## PC 31:3

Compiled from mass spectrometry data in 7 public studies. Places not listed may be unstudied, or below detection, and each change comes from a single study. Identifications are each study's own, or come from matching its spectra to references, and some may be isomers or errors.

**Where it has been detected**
Huh-7 Lok cells (Homo sapiens) | 1 study
GSC 8-11 cells (Homo sapiens) | 1 study
blood plasma (Homo sapiens) | 1 study
MIA PaCa-2 cells (Homo sapiens) | 1 study
blood (Homo sapiens) | 1 study
kidney (Mus musculus) | 1 study
lung (Mus musculus) | 1 study
mPDAC1 cells (Mus musculus) | 1 study
pancreatic cancer cells (Mus musculus) | 1 study

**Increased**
KrasG12D; Trp53-null mouse pancreatic ductal adenocarcinoma cells (mPDAC1) cultured in RPMI-1640; lipid-depleted vs lipid-replete serum, in RPMI: 4.2× (n=3)
KrasG12D; Trp53-null mouse pancreatic ductal adenocarcinoma cells (mPDAC1) cultured in TIFM; lipid-depleted vs lipid-replete serum, in TIFM: 5.1× (n=3)